Danio rerio prss59.2 (Serine protease 59, tandem duplicate 2 isoform X1)

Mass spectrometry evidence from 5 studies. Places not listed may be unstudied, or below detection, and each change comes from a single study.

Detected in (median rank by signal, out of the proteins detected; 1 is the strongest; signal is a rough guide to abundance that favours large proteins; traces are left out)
- gastrointestinal tract | rank 7 of 1700 (1 study)
- sperm | rank 540 of 4700 (1 study)
- embryo | rank 350 of 1500 (1 study)
- testis | rank 400 of 1100 (1 study)
- larva | rank 2400 of 6000 (1 study)